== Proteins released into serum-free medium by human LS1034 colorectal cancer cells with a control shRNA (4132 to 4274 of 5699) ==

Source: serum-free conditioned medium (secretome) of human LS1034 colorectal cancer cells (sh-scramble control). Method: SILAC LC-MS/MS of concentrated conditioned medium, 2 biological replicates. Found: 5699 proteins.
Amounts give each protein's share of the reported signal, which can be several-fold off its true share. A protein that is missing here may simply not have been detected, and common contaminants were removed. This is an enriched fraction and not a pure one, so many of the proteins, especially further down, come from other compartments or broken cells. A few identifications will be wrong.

4132. RTKN — 2 ppm
4133. TAGLN — 1.9 ppm, known location: cytoplasm
4134. NEMF — 1.9 ppm, known location: cytoplasm and cytosol
4135. MAST4 — 1.9 ppm, known location: cytoplasm
4136. FAM177A1 — 1.9 ppm
4137. CDH13 — 1.9 ppm, known location: cell membrane and cytoplasm
4138. SLC5A6 — 1.9 ppm, known location: cell membrane and apical cell membrane
4139. XAB2 — 1.9 ppm, known location: nucleus
4140. EIF2AK4 — 1.9 ppm, known location: cytoplasm
4141. ANKS1A — 1.9 ppm
4142. NSMCE2 — 1.9 ppm, known location: nucleus and chromosome
4143. CDK5 — 1.9 ppm, known location: cytoplasm and nucleus
4144. MEAF6 — 1.9 ppm, known location: nucleus and nucleolus
4145. PDCL — 1.9 ppm, known location: cell projection and cilium
4146. ARHGAP5 — 1.9 ppm, known location: cytoplasm and cell membrane
4147. RBM45 — 1.9 ppm, known location: cytoplasm and nucleus
4148. BRAF — 1.9 ppm, known location: nucleus and cytoplasm
4149. ACADS — 1.9 ppm, known location: mitochondrion
4150. DCAF11 — 1.9 ppm
4151. RHOC — 1.9 ppm, seen in 1 of 2, known location: cell membrane and cleavage furrow
4152. VIM — 1.9 ppm, known location: cytoplasm and cytoskeleton
4153. ZAN — 1.9 ppm, known location: cell membrane
4154. VPS39 — 1.9 ppm, seen in 1 of 2, known location: cytoplasm and lysosome
4155. IFT22 — 1.9 ppm, known location: cell projection and cilium
4156. ANGPT1 — 1.9 ppm, known location: secreted
4157. TRPT1 — 1.9 ppm, seen in 1 of 2
4158. NFKB1 — 1.9 ppm, known location: cytoplasm and nucleus
4159. NCCRP1 — 1.9 ppm, known location: cytoplasm
4160. SIGIRR — 1.8 ppm, known location: membrane
4161. TUFM — 1.8 ppm, known location: mitochondrion
4162. REG4 — 1.8 ppm, known location: secreted
4163. MED20 — 1.8 ppm, seen in 1 of 2, known location: nucleus
4164. MTMR3 — 1.8 ppm, seen in 1 of 2, known location: cytoplasm and cytosol
4165. ABCB8 — 1.8 ppm, seen in 1 of 2, known location: mitochondrion
4166. MYO1B — 1.8 ppm
4167. PTP4A2 — 1.8 ppm, known location: cell membrane and early endosome
4168. NUDT16L1 — 1.8 ppm, known location: nucleus
4169. TRIM47 — 1.8 ppm, known location: cytoplasm and nucleus
4170. OSBPL3 — 1.8 ppm, known location: endoplasmic reticulum and cytoplasm
4171. RIPOR1 — 1.8 ppm, seen in 1 of 2, known location: cytoplasm and Golgi
4172. NUSAP1 — 1.8 ppm, known location: cytoplasm and nucleus
4173. SPMIP7 — 1.8 ppm, seen in 1 of 2
4174. PPIL2 — 1.8 ppm, known location: nucleus
4175. APPL2 — 1.8 ppm, known location: early endosome membrane and nucleus
4176. UNG — 1.8 ppm, seen in 1 of 2, known location: mitochondrion and nucleus
4177. PRR9 — 1.8 ppm
4178. MTA1 — 1.8 ppm, known location: nucleus and cytoplasm
4179. TMCO1 — 1.8 ppm, seen in 1 of 2, known location: endoplasmic reticulum and Golgi
4180. OBI1 — 1.8 ppm, seen in 1 of 2, known location: chromosome
4181. NUDT16 — 1.8 ppm, known location: nucleus and nucleoplasm
4182. FXR2 — 1.8 ppm, known location: cytoplasm and cytoplasmic ribonucleoprotein granule
4183. GMEB2 — 1.8 ppm, known location: nucleus and cytoplasm
4184. GEMIN4 — 1.8 ppm, known location: cytoplasm and nucleus
4185. LEMD2 — 1.8 ppm, seen in 1 of 2, known location: nucleus and cytoplasm
4186. ELP3 — 1.8 ppm, known location: cytoplasm and nucleus
4187. SIRT6 — 1.8 ppm, known location: nucleus and chromosome
4188. YIF1A — 1.8 ppm, known location: endoplasmic reticulum and Golgi
4189. ZFTRAF1 — 1.8 ppm, known location: cytoplasm and perinuclear region
4190. PDPR — 1.8 ppm, known location: mitochondrion
4191. MISP3 — 1.8 ppm
4192. RNF220 — 1.8 ppm, known location: cytoplasm and nucleus
4193. WDR45 — 1.8 ppm, known location: preautophagosomal structure and cytoplasm
4194. NOL8 — 1.8 ppm, known location: nucleus and nucleolus
4195. TNIP1 — 1.8 ppm, known location: cytoplasm and nucleus
4196. RAP1A — 1.8 ppm, seen in 1 of 2, known location: cell membrane and cytoplasm
4197. MRTFB — 1.8 ppm, known location: nucleus
4198. RNASEH2B — 1.8 ppm, seen in 1 of 2, known location: nucleus
4199. RPL18A — 1.8 ppm, known location: cytoplasm
4200. A1CF — 1.8 ppm, seen in 1 of 2, known location: nucleus and endoplasmic reticulum
4201. RNF7 — 1.7 ppm, known location: cytoplasm and nucleus
4202. PTK2B — 1.7 ppm, known location: cytoplasm and perinuclear region
4203. DNAJB11 — 1.7 ppm, known location: endoplasmic reticulum
4204. POLR2I — 1.7 ppm, known location: nucleus and nucleolus
4205. SVIL — 1.7 ppm, known location: cell membrane and cytoplasm
4206. NUDT7 — 1.7 ppm, known location: peroxisome
4207. ITGB3 — 1.7 ppm, known location: cell membrane and cell projection
4208. FADS1 — 1.7 ppm, seen in 1 of 2, known location: endoplasmic reticulum and mitochondrion
4209. MTR — 1.7 ppm, known location: cytoplasm
4210. DSG3 — 1.7 ppm, seen in 1 of 2, known location: cell membrane and cell junction
4211. ANAPC4 — 1.7 ppm, known location: nucleus
4212. LCN15 — 1.7 ppm, known location: secreted
4213. EXOC5 — 1.7 ppm, known location: cytoplasm and midbody
4214. ABL1 — 1.7 ppm, known location: cytoplasm and cytoskeleton
4215. STOM — 1.7 ppm, known location: cell membrane and cytoplasm
4216. CRACR2A — 1.7 ppm, known location: cytoplasm and cytoskeleton
4217. UBTD2 — 1.7 ppm, known location: cytoplasm
4218. SLC7A6OS — 1.7 ppm, known location: cytoplasm and nucleus
4219. JMJD8 — 1.7 ppm, known location: endoplasmic reticulum and cytoplasm
4220. TFIP11 — 1.7 ppm, known location: cytoplasm and nucleus
4221. TOR2A — 1.7 ppm, known location: endoplasmic reticulum
4222. HERC4 — 1.7 ppm, known location: cytoplasm and cytosol
4223. CENPS — 1.7 ppm, known location: nucleus and chromosome
4224. ATR — 1.7 ppm, seen in 1 of 2, known location: nucleus and chromosome
4225. MORC2 — 1.7 ppm, known location: nucleus and cytoplasm
4226. BCL10 — 1.7 ppm, known location: cytoplasm and perinuclear region
4227. EDC3 — 1.7 ppm, known location: cytoplasm and p-body
4228. SCARB1 — 1.7 ppm, known location: cell membrane and membrane
4229. FLAD1 — 1.7 ppm, known location: mitochondrion and cytoplasm
4230. CSNK1G1 — 1.7 ppm, known location: cytoplasm
4231. NTN4 — 1.7 ppm, known location: secreted and extracellular space
4232. CHMP2A — 1.7 ppm, seen in 1 of 2, known location: late endosome membrane and nucleus
4233. KPNA1 — 1.7 ppm, seen in 1 of 2, known location: cytoplasm and nucleus
4234. MMP19 — 1.7 ppm, known location: secreted and extracellular space
4235. RENBP — 1.7 ppm
4236. ACOT1/ACOT2 — 1.7 ppm, known location: cytoplasm and cytosol
4237. SH2D3A — 1.7 ppm
4238. TEX264 — 1.7 ppm, known location: endoplasmic reticulum and cytoplasmic vesicle
4239. ATP2C2 — 1.7 ppm, known location: Golgi and cell membrane
4240. STARD7 — 1.7 ppm, known location: mitochondrion
4241. LMCD1 — 1.7 ppm, seen in 1 of 2, known location: cytoplasm and nucleus
4242. LENG9 — 1.7 ppm
4243. KLK5 — 1.7 ppm, seen in 1 of 2, known location: secreted
4244. B3GNTL1 — 1.7 ppm, known location: cytoplasm
4245. PIK3R2 — 1.7 ppm
4246. GPR39 — 1.7 ppm, known location: cell membrane
4247. MAPDA — 1.7 ppm
4248. ALOXE3 — 1.7 ppm, seen in 1 of 2, known location: cytoplasm
4249. ZCCHC8 — 1.7 ppm, known location: nucleus and nucleoplasm
4250. ASXL2 — 1.7 ppm, seen in 1 of 2, known location: nucleus
4251. EXOSC10 — 1.6 ppm, known location: cytoplasm and nucleus
4252. CDC42BPG — 1.6 ppm, seen in 1 of 2, known location: cytoplasm
4253. RFNG — 1.6 ppm, known location: Golgi
4254. NOP56 — 1.6 ppm, known location: nucleus and nucleolus
4255. GNG5 — 1.6 ppm, seen in 1 of 2, known location: cell membrane
4256. TAPBPL — 1.6 ppm, known location: cell membrane and endoplasmic reticulum
4257. DYNC1I1 — 1.6 ppm, known location: cytoplasm and chromosome
4258. NSL1 — 1.6 ppm, known location: nucleus and chromosome
4259. PRKAB1 — 1.6 ppm, seen in 1 of 2
4260. CARMIL1 — 1.6 ppm, known location: cytoplasm and cytoskeleton
4261. MGAT3 — 1.6 ppm, known location: Golgi
4262. SLU7 — 1.6 ppm, known location: nucleus and cytoplasm
4263. RAP2C — 1.6 ppm, known location: cytoplasm and recycling endosome membrane
4264. KATNA1 — 1.6 ppm, seen in 1 of 2, known location: cytoplasm and midbody
4265. KAT5 — 1.6 ppm, known location: nucleus and chromosome
4266. C17orf75 — 1.6 ppm, known location: Golgi and cytoplasmic vesicle
4267. NRBF2 — 1.6 ppm, known location: nucleus and cytoplasm
4268. SPATS2L — 1.6 ppm, known location: cytoplasm and nucleus
4269. WDR36 — 1.6 ppm, known location: nucleus and nucleolus
4270. NGFR — 1.6 ppm, known location: cell membrane and cytoplasm
4271. NEDD1 — 1.6 ppm, seen in 1 of 2, known location: cytoplasm and cytoskeleton
4272. HMGA2 — 1.6 ppm, known location: nucleus
4273. PKP4 — 1.6 ppm, known location: cell junction and desmosome
4274. MICAL1 — 1.6 ppm, known location: cytoplasm and cytoskeleton